== Serum lipidome of tamoxifen-induced whole-body Gclc knockout mice compared with floxed controls ==

Gclc is the catalytic subunit of glutamate-cysteine ligase, the rate-limiting enzyme in glutathione synthesis. Mice carrying floxed Gclc, with or without a ubiquitous tamoxifen-inducible Cre (Rosa26-CreERT2), were given tamoxifen for five days so that only the Cre carriers lost the gene throughout the body. Serum was collected about two weeks later and lipids were profiled by reversed-phase LC-MS in positive ion mode.

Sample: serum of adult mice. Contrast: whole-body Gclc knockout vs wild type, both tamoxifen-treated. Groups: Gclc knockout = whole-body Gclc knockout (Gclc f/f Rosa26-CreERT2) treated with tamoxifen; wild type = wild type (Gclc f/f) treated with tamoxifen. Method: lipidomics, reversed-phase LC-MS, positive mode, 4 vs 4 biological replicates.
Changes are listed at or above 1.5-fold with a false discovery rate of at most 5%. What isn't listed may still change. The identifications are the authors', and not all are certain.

Of 332 compounds tested, 23 were higher and 46 lower in “Gclc knockout” than in “wild type”.

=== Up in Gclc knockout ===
LPC 16:2: 3.1-fold, 4/4 agree; SM 40:1;2O: 2.9-fold, 4/4 agree; CE 22:6: 2.6-fold, 4/4 agree; CAR 18:0: 2.6-fold, 4/4 agree; CAR 16:1: 2.4-fold, 4/4 agree; CAR 14:0: 2.4-fold, 4/4 agree; SM 42:1;2O: 2.1-fold, 4/4 agree; PC 40:5: 2.1-fold, 4/4 agree; SM 42:2;2O: 2.1-fold, 4/4 agree; PC 40:7: 2-fold, 4/4 agree; PC 40:6: 1.8-fold, 4/4 agree; PC 39:6: 1.8-fold, 4/4 agree.
SM 40:2;2O: 1.8-fold, 4/4 agree; PE 36:5: 1.8-fold, 4/4 agree; SM 42:3;2O: 1.8-fold, 4/4 agree; Cer 42:1;O4: 1.7-fold, 4/4 agree; SM 38:1;O2: 1.7-fold, 4/4 agree; PC O-40:7: 1.7-fold, 4/4 agree; SM 34:2;O2: 1.6-fold, 4/4 agree; PC 35:5: 1.6-fold, 4/4 agree; SM 41:1;2O: 1.6-fold, 4/4 agree; PC 36:6: 1.6-fold, 4/4 agree; PC O-34:1: 1.5-fold, 4/4 agree.

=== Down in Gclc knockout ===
TG 16:0_16:0_18:3: 14-fold, 4/4 agree; TG 16:0_16:0_18:1: 12-fold, 4/4 agree; TG 15:0_16:0_18:2: 11-fold, 4/4 agree; TG 16:0_18:3_18:3: 11-fold, 4/4 agree; TG 15:0_16:0_18:1: 11-fold, 4/4 agree; TG 16:0_18:2_18:3: 11-fold, 4/4 agree; TG 18:1_18:1_20:1: 11-fold, 4/4 agree; TG 14:0_18:2_18:3: 11-fold, 4/4 agree; TG 16:0_16:0_16:1: 10-fold, 4/4 agree; TG 15:0_18:1_18:2: 9.8-fold, 4/4 agree; TG 14:0_18:2_18:2: 9.7-fold, 4/4 agree; TG 14:0_16:0_16:1: 9.5-fold, 4/4 agree; TG 15:0_18:2_18:2: 9.3-fold, 4/4 agree; TG 16:0_17:0_18:2: 9.1-fold, 4/4 agree; TG 16:0_18:1_18:1: 8.8-fold, 4/4 agree.
TG 16:0_16:0_16:0: 8.7-fold, 4/4 agree; TG 18:2_18:2_18:2: 8.6-fold, 4/4 agree; TG 16:0_16:1_18:1: 8.6-fold, 4/4 agree; TG 14:0_16:0_18:2: 8.2-fold, 4/4 agree; TG 16:0_16:1_18:2: 8.1-fold, 4/4 agree; TG 14:0_16:0_16:0: 8.1-fold, 4/4 agree; TG 17:1_18:1_18:2: 7.6-fold, 4/4 agree; TG 18:1_18:1_18:1: 7.6-fold, 4/4 agree; TG 18:1_18:1_18:2: 7.5-fold, 4/4 agree; TG 16:0_18:0_18:1: 7.3-fold, 4/4 agree; TG 18:1_18:2_18:2: 7-fold, 4/4 agree; TG 16:0_18:1_18:2: 6.4-fold, 4/4 agree; TG 16:0_18:2_18:2: 5.7-fold, 4/4 agree; TG 15:0_16:0_16:0: 5.6-fold, 4/4 agree; DG 16:0_18:2: 4-fold, 4/4 agree.
DG 18:2_18:3: 3.9-fold, 4/4 agree; DG 18:2_18:2: 3.8-fold, 4/4 agree; DG 18:1_18:2: 3.3-fold, 4/4 agree; PC O-37:5: 2.6-fold, 4/4 agree; PC O-37:4: 2.3-fold, 4/4 agree; PC O-35:2: 2.1-fold, 4/4 agree; NAE 22:1: 2-fold, 4/4 agree; NAE 19:1: 2-fold, 4/4 agree; PC O-39:9: 2-fold, 4/4 agree; NAE 24:1: 1.9-fold, 4/4 agree; PC O-35:5: 1.8-fold, 4/4 agree; LPE 18:2: 1.8-fold, 4/4 agree; PC O-37:7: 1.7-fold, 4/4 agree; LPE 20:4: 1.7-fold, 4/4 agree; NAE 21:4: 1.6-fold, 4/4 agree.
PE P-18:1_18:2: 1.5-fold, 4/4 agree.

The decreases are almost entirely triglycerides of many chain compositions, most falling roughly 6- to 14-fold, while the increases include long-chain acylcarnitines and a set of sphingomyelins. Higher acylcarnitines alongside lower circulating triglycerides suggest a shift in fatty acid handling. The study included mice of both sexes.